## Mus musculus Glucose-6-phosphate 1-dehydrogenase X (G6pdx) (entries 1 to 269 of 538)

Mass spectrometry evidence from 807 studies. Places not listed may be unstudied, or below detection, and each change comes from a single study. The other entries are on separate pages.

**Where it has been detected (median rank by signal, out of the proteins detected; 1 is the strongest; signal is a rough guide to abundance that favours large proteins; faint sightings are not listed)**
• late 2-cell embryo [rank 30 of 5200 (2 studies, 22 to 38)]
• late 1-cell embryo [rank 33 of 5200 (2 studies, 26 to 40)]
• preosteoclasts [rank 35 of 5600 (1 study)]
• MII oocytes [rank 30 of 3800 (4 studies, 20 to 61)]
• germinal vesicle oocytes [rank 34 of 3800 (2 studies, 31 to 38)]
• 8-cell embryo [rank 26 of 1900 (4 studies, 18 to 33)]
• 2-cell embryo [rank 27 of 1800 (2 studies, 26 to 28)]
• 1-cell embryo [rank 28 of 2000 (2 studies, 27 to 30)]
• morula [rank 32 of 2400 (4 studies, 20 to 43)]
• bone marrow neutrophils [rank 40 of 3700 (4 studies, 11 to 87)]
• metaphase II oocytes [rank 28 of 1600 (1 study)]
• 4-cell embryo [rank 30 of 1700 (4 studies, 19 to 39)]
• oocytes [rank 34 of 2000 (9 studies, middle half 31 to 50)]
• lung neutrophils [rank 54 of 4000 (2 studies, 49 to 58)]
• monocytic MDSCs [rank 50 of 1900 (1 study)]
• oocytes and preimplantation embryos [rank 61 of 2600 (1 study)]
• Hoxb8-derived neutrophils [rank 75 of 3900 (1 study)]
• LM3 cells [rank 93 of 5800 (1 study)]
• bone marrow monocytes [rank 79 of 4100 (1 study)]
• myeloid-derived suppressor cells [rank 25 of 340 (1 study)]
• bone marrow inflammatory monocytes [rank 120 of 6700 (1 study)]
• full-grown oocytes [rank 84 of 3200 (2 studies, 29 to 140)]
• MH22a cells [rank 120 of 6300 (1 study)]
• visceral adipose tissue [rank 120 of 6300 (2 studies, 120 to 130)]
• N9 microglia [rank 120 of 6300 (1 study)]
• blood myeloid cells [rank 130 of 6000 (1 study)]
• gonadal adipose tissue [rank 140 of 6400 (1 study)]
• AML cells [rank 130 of 5600 (1 study)]
• immortalized macrophages [rank 110 of 3400 (2 studies, 81 to 140)]
• epididymal white adipose tissue [rank 140 of 4800 (5 studies, 32 to 250)]
• blastocyst [rank 130 of 4200 (5 studies, 39 to 690)]
• IMG microglial cells [rank 180 of 7700 (2 studies, 170 to 180)]
• skin fibroblasts [rank 150 of 5400 (1 study)]
• subcutaneous adipose tissue [rank 160 of 6200 (2 studies, 130 to 190)]
• spinal cord macrophages [rank 200 of 8400 (1 study)]
• synovial fluid [rank 100 of 2000 (1 study)]
• bone marrow myeloid cells [rank 40 of 300 (1 study)]
• bone marrow-derived dendritic cells (Mus musculus with Murine coronavirus) [rank 120 of 2600 (1 study)]
• B16 cells [rank 180 of 5600 (1 study)]
• forearm bone [rank 200 of 6400 (1 study)]
• calvaria [rank 170 of 4600 (1 study)]
• Hoxb8-derived macrophages [rank 180 of 5100 (2 studies, 67 to 300)]
• pelvis [rank 200 of 6100 (1 study)]
• gonadal white adipocytes [rank 220 of 7600 (1 study)]
• NSC-34 cells [rank 210 of 6300 (1 study)]
• B16-F10 cells [rank 230 of 7400 (1 study)]
• subcutaneous white adipose tissue [rank 220 of 6100 (3 studies, 130 to 420)]
• C2C12 cells [rank 220 of 6100 (2 studies, 170 to 270)]
• bone marrow-derived macrophages [rank 170 of 3600 (13 studies, middle half 130 to 230)]
• RAW264.7 cells (Mus musculus with Streptococcus suis) [rank 150 of 2800 (1 study)]
• cancer-associated fibroblasts [rank 220 of 5500 (1 study)]
• cultured microglia [rank 250 of 7000 (1 study)]
• dorsal root ganglion macrophages [rank 130 of 1900 (1 study)]
• lung tumor [rank 230 of 5500 (1 study)]
• lung fibroblasts [rank 270 of 7100 (1 study)]
• bone marrow [rank 170 of 2600 (5 studies, 100 to 320)]
• MPC3 cells [rank 170 of 2500 (1 study)]
• lineage-negative bone marrow cells [rank 220 of 4000 (1 study)]
• saliva [rank 180 of 2700 (1 study)]
• blood basophils [rank 210 of 3700 (1 study)]
• kidney abscess (Mus musculus with Staphylococcus aureus) [rank 160 of 2100 (1 study)]
• BV-2 cells [rank 290 of 6000 (5 studies, 240 to 320)]
• E0771 cells [rank 300 of 6000 (1 study)]
• J774A.1 cells [rank 300 of 5900 (1 study)]
• BMA3.1A7 cells [rank 290 of 5500 (1 study)]
• peritoneal exudate cells [rank 270 of 4700 (1 study)]
• spinal cord stem cell cultures [rank 280 of 4900 (1 study)]
• macrophages [rank 300 of 5500 (2 studies, 240 to 360)]
• colon (Mus musculus with Citrobacter rodentium) [rank 280 of 4700 (1 study)]
• bone marrow-derived dendritic cells [rank 220 of 2900 (2 studies, 160 to 280)]
• LLC cells [rank 310 of 5500 (1 study)]
• adipose tissue [rank 340 of 6500 (1 study)]
• peritoneal macrophages [rank 350 of 6800 (1 study)]
• hepatoma cells [rank 400 of 8600 (1 study)]
• blood progenitor cells [rank 400 of 8300 (1 study)]
• NIH-3T3 cells [rank 300 of 4600 (8 studies, middle half 220 to 600)]
• sperm [rank 290 of 4200 (3 studies, 210 to 460)]
• bEnd.3 cells [rank 330 of 5300 (2 studies, 270 to 390)]
• bone marrow-derived macrophages (Mus musculus with Mycobacterium avium) [rank 210 of 2100 (1 study)]
• tear fluid [rank 170 of 1300 (2 studies, 160 to 170)]
• lymph node fibroblastic reticular cells [rank 250 of 2800 (1 study)]
• alveolar macrophages [rank 300 of 4000 (1 study)]
• mini-oocytes [rank 370 of 6000 (1 study)]
• spinal cord neural stem cells [rank 350 of 5400 (1 study)]
• cortical astrocytes [rank 300 of 3900 (2 studies, 270 to 330)]
• pericytes [rank 340 of 5000 (1 study)]
• J774A.1 macrophages [rank 48 of 98 (1 study)]
• paw skin [rank 410 of 6900 (2 studies, 370 to 440)]
• intestinal dendritic cells [rank 120 of 580 (1 study)]
• neocortex [rank 360 of 5100 (1 study)]
• dendritic cells [rank 120 of 560 (1 study)]
• pulmonary artery smooth muscle cells [rank 240 of 2200 (1 study)]
• brown adipose tissue [rank 320 of 3800 (12 studies, middle half 190 to 400)]
• RAW264.7 cells [rank 330 of 3800 (6 studies, 150 to 550)]
• TtT/GF cells [rank 250 of 2000 (1 study)]
• cornea [rank 180 of 1000 (2 studies, 170 to 190)]
• activated B cells [rank 500 of 7800 (2 studies, 380 to 630)]
• iKras PDAC cells [rank 410 of 5100 (1 study)]
• nucleus pulposus [rank 380 of 4300 (1 study)]
• hepatocellular carcinoma tumor [rank 190 of 1100 (1 study)]
• splenic red pulp macrophages [rank 480 of 6400 (1 study)]
• leukemia stem cells [rank 460 of 6100 (2 studies, 170 to 760)]
• osteoclasts [rank 350 of 3400 (1 study)]
• microglia [rank 450 of 5600 (10 studies, middle half 380 to 660)]
• cardiac endothelial cells [rank 280 of 2100 (1 study)]
• spleen [rank 480 of 6100 (13 studies, middle half 370 to 520)]
• small cell lung cancer cells [rank 470 of 5700 (1 study)]
• alveolar type 2 cells [rank 380 of 3700 (1 study)]
• muscle satellite cells [rank 320 of 2700 (1 study)]
• Ba/F3 cells [rank 440 of 4900 (3 studies, 290 to 460)]
• type II pneumocytes [rank 250 of 1600 (1 study)]
• cortico-hippocampal neurons [rank 390 of 3800 (1 study)]
• cornea (Mus musculus with Homo sapiens) [rank 180 of 830 (1 study)]
• distal colon [rank 500 of 6000 (1 study)]
• immortalized bone marrow-derived macrophages [rank 440 of 4400 (5 studies, 120 to 620)]
• intestinal organoids [rank 440 of 4600 (3 studies, 290 to 560)]
• submandibular gland [rank 410 of 3900 (1 study)]
• ovary [rank 560 of 6900 (2 studies, 380 to 730)]
• cortical cultures [rank 440 of 4200 (1 study)]
• NCU10K cells [rank 400 of 3600 (1 study)]
• Th2 cells [rank 570 of 7200 (2 studies, 280 to 870)]
• proximal colon [rank 520 of 5900 (1 study)]
• lymph node T cells [rank 570 of 7000 (1 study)]
• gonadal white adipose tissue [rank 220 of 1000 (1 study)]
• lens fiber cells [rank 330 of 2300 (1 study)]
• MIN6 cells [rank 520 of 5600 (2 studies, 240 to 790)]
• astrocytes [rank 570 of 6800 (2 studies, 210 to 940)]
• cortical cultures (Mus musculus with Human alphaherpesvirus 1) [rank 450 of 4100 (1 study)]
• femur [rank 430 of 3700 (2 studies, 220 to 640)]
• tenocytes [rank 560 of 6200 (1 study)]
• activated splenocytes [rank 510 of 5000 (1 study)]
• primary myoblasts [rank 510 of 5000 (2 studies, 370 to 650)]
• fibroblasts [rank 580 of 6400 (2 studies, 570 to 580)]
• embryo [rank 530 of 5400 (2 studies, 30 to 1000)]
• mast cells [rank 590 of 6600 (1 study)]
• granulosa cells [rank 410 of 3200 (1 study)]
• γδT17 cells [rank 580 of 6100 (1 study)]
• hippocampal slice culture [rank 320 of 1800 (1 study)]
• glomeruli [rank 740 of 9700 (1 study)]
• ML-1 cells [rank 630 of 7000 (1 study)]
• reticulocytes [rank 340 of 2000 (1 study)]
• bronchoalveolar lavage fluid [rank 330 of 1900 (2 studies, 240 to 420)]
• abscess interface (Mus musculus with Staphylococcus aureus) [rank 360 of 2200 (1 study)]
• C2C12 myoblasts [rank 320 of 1700 (1 study)]
• ventral tegmental area [rank 450 of 3200 (1 study)]
• hematopoietic progenitor cells [rank 640 of 6600 (1 study)]
• pancreatic cancer organoids [rank 570 of 5100 (1 study)]
• CLU177 cells [rank 510 of 4100 (1 study)]
• lung tumor-derived cells [rank 340 of 1800 (1 study)]
• cecum [rank 530 of 4200 (1 study)]
• thoracic aorta [rank 720 of 7900 (1 study)]
• sublingual gland [rank 510 of 3900 (1 study)]
• B cells [rank 640 of 6000 (3 studies, 420 to 1000)]
• Neuro-2a cells [rank 600 of 5200 (4 studies, 240 to 860)]
• somites [rank 730 of 7500 (1 study)]
• posterior presomitic mesoderm [rank 730 of 7400 (1 study)]
• GT1-7 cells [rank 520 of 3700 (1 study)]
• EpH4 cells [rank 360 of 1800 (1 study)]
• anterior presomitic mesoderm [rank 750 of 7500 (1 study)]
• neural retina [rank 680 of 6200 (2 studies, 370 to 1000)]
• MEF cells [rank 620 of 5100 (1 study)]
• retina [rank 480 of 3000 (16 studies, middle half 370 to 640)]
• cochlea [rank 310 of 1300 (1 study)]
• stomach [rank 770 of 7700 (3 studies, 470 to 830)]
• aortic arch [rank 360 of 1700 (1 study)]
• CD4+ T cells [rank 690 of 6100 (9 studies, middle half 650 to 700)]
• thymus [rank 780 of 7800 (3 studies, 570 to 910)]
• embryonic cerebral cortex [rank 700 of 6200 (2 studies, 660 to 730)]
• embryo head [rank 760 of 7400 (1 study)]
• peripheral nerve [rank 480 of 2900 (1 study)]
• lung [rank 640 of 5000 (22 studies, middle half 410 to 960)]
• kidney glomerulus [rank 880 of 8800 (1 study)]
• gastric epithelial cells [rank 620 of 4400 (1 study)]
• T-cell blasts [rank 600 of 4100 (1 study)]
• neuroblastoma tumor [rank 860 of 8200 (2 studies)]
• preCFU-E bone marrow progenitors [rank 630 of 4400 (1 study)]
• neural progenitor cells [rank 650 of 4600 (2 studies, 630 to 680)]
• Hoxb8-FL cells [rank 490 of 2600 (1 study)]
• spleen T cells [rank 560 of 3300 (1 study)]
• spleen B cells [rank 750 of 5900 (2 studies, 670 to 820)]
• peritoneal mast cells [rank 670 of 4700 (1 study)]
• suprachiasmatic nucleus [rank 380 of 1500 (1 study)]
• skin [rank 510 of 2600 (4 studies, 370 to 560)]
• pancreatic cancer cells [rank 840 of 7100 (1 study)]
• cytotoxic T cells [rank 810 of 6600 (5 studies, 680 to 810)]
• natural killer cells [rank 670 of 4600 (2 studies, 520 to 830)]
• intestine [rank 880 of 7600 (3 studies, 430 to 2800)]
• T cells [rank 720 of 5100 (4 studies, 310 to 860)]
• embryonic fibroblasts [rank 700 of 4800 (26 studies, middle half 520 to 950)]
• spinal cord [rank 580 of 3300 (6 studies, 410 to 1500)]
• olfactory bulb [rank 580 of 3200 (2 studies, 400 to 770)]
• podocytes [rank 770 of 5500 (2 studies, 660 to 870)]
• jejunum [rank 700 of 4500 (4 studies, 560 to 1800)]
• sciatic nerve [rank 780 of 5500 (6 studies, 580 to 1000)]
• activated CD4+ T cells [rank 720 of 4600 (2 studies, 500 to 930)]
• retinal progenitor cells [rank 730 of 4700 (1 study)]
• large intestine [rank 910 of 7300 (1 study)]
• midbrain [rank 780 of 5100 (1 study)]
• aorta [rank 650 of 3600 (5 studies, 340 to 780)]
• gastruloids [rank 770 of 5000 (1 study)]
• CD8+ T cells [rank 880 of 6500 (15 studies, middle half 570 to 1000)]
• Th17 cells [rank 740 of 4600 (2 studies, 600 to 890)]
• thalamus [rank 790 of 5200 (2 studies, 630 to 960)]
• naive CD8+ T cells [rank 770 of 4700 (2 studies, 730 to 800)]
• kidney medullary cells [rank 720 of 4200 (1 study)]
• colon [rank 650 of 3300 (12 studies, middle half 460 to 780)]
• colon epithelial cells [rank 780 of 4700 (5 studies, 410 to 1200)]
• reprogrammed hepatocytes [rank 700 of 3800 (1 study)]
• preMegE bone marrow progenitors [rank 740 of 4200 (1 study)]
• lens [rank 640 of 3100 (2 studies, 500 to 770)]
• Pfa1 embryonic fibroblasts [rank 510 of 1900 (1 study)]
• diaphragm [rank 910 of 6100 (1 study)]
• induced regulatory T cells [rank 740 of 3800 (1 study)]
• lacrimal gland [rank 460 of 1500 (1 study)]
• small intestine [rank 940 of 6000 (2 studies, 840 to 1000)]
• back skin [rank 740 of 3600 (1 study)]
• Pfa1 cells [rank 800 of 4100 (1 study)]
• mIMCD-3 cells [rank 890 of 5100 (2 studies, 600 to 1200)]
• prostate [rank 700 of 3100 (2 studies, 510 to 890)]
• calvarial osteoblasts [rank 880 of 4800 (1 study)]
• forepaw [rank 750 of 3500 (1 study)]
• testis [rank 950 of 5500 (8 studies, middle half 810 to 1200)]
• pancreatic epithelial cells [rank 940 of 5400 (1 study)]
• dorsal root ganglion [rank 1100 of 7900 (3 studies, 1100 to 1400)]
• intestinal epithelial cells [rank 1100 of 7300 (1 study)]
• mammary tumor cells [rank 690 of 2800 (2 studies, 320 to 1100)]
• kidney (Mus musculus with Mouse kidney parvovirus) [rank 600 of 2100 (1 study)]
• head [rank 1000 of 5800 (1 study)]
• spermatogonia [rank 1000 of 5900 (2 studies, 980 to 1100)]
• colon crypt stem cells [rank 530 of 1600 (1 study)]
• Paneth cells (Mus musculus with Salmonella enterica) [rank 910 of 4600 (1 study)]
• Paneth cells [rank 920 of 4600 (1 study)]
• cecal contents (microbial community with Mus musculus) [rank 590 of 1800 (1 study)]
• Y1 cells [rank 810 of 3400 (1 study)]
• colon absorptive progenitor cells [rank 570 of 1600 (1 study)]
• pluripotent stem cells [rank 1200 of 7000 (1 study)]
• Hoxb8 progenitor cells [rank 970 of 4800 (1 study)]
• brain [rank 1000 of 5000 (41 studies, middle half 670 to 1200)]
• bone marrow pro/pre-B cells [rank 920 of 4200 (1 study)]
• liver sinusoidal endothelial cells [rank 1200 of 6500 (1 study)]
• AML12 cells [rank 910 of 4100 (3 studies, 860 to 1900)]
• Hepa 1-6 cells [rank 1100 of 6100 (2 studies, 1100 to 1200)]
• trachea [rank 510 of 1300 (1 study)]
• pancreatic islets [rank 1100 of 5700 (6 studies, 420 to 1600)]
• prefrontal cortex [rank 1100 of 5600 (4 studies, 680 to 1100)]
• ear dermis [rank 640 of 2000 (1 study)]
• cerebellum [rank 870 of 3500 (10 studies, middle half 710 to 1200)]
• corpus callosum [rank 1000 of 5100 (2 studies, 700 to 1400)]
• striatum [rank 1000 of 4900 (8 studies, middle half 960 to 1200)]
• mesangial cells [rank 900 of 3500 (1 study)]
• naive CD4+ T cells [rank 900 of 3500 (4 studies, 430 to 1100)]
• small intestine epithelium [rank 990 of 4200 (2 studies, 960 to 1000)]
• pancreas [rank 1300 of 7000 (3 studies, 1100 to 1600)]
• colonic mucus [rank 600 of 1500 (1 study)]
• colon enterocytes [rank 600 of 1500 (1 study)]
• splenic CD4+ T cells [rank 640 of 1700 (1 study)]
• marginal zone B cells [rank 1100 of 4900 (1 study)]
• splenic marginal zone B cells [rank 1100 of 4900 (1 study)]
• colon epithelium (Mus musculus with Citrobacter rodentium) [rank 1300 of 6300 (1 study)]
• cortical neurons [rank 1200 of 5500 (7 studies, 780 to 1600)]
• LSK hematopoietic stem and progenitor cells [rank 620 of 1500 (1 study)]
• ileum [rank 640 of 1600 (3 studies, 500 to 830)]
• forebrain [rank 1100 of 4700 (2 studies, 950 to 1300)]
• cerebral cortex [rank 1100 of 4800 (14 studies, middle half 960 to 1500)]
• hypothalamus [rank 1000 of 3900 (9 studies, middle half 770 to 1300)]
• feces (microbial community with Mus musculus) [rank 450 of 750 (1 study)]
• Purkinje cells [rank 850 of 2600 (1 study)]
• neural stem cells [rank 990 of 3600 (4 studies, 590 to 1300)]
• middle cerebral artery [rank 540 of 1100 (1 study)]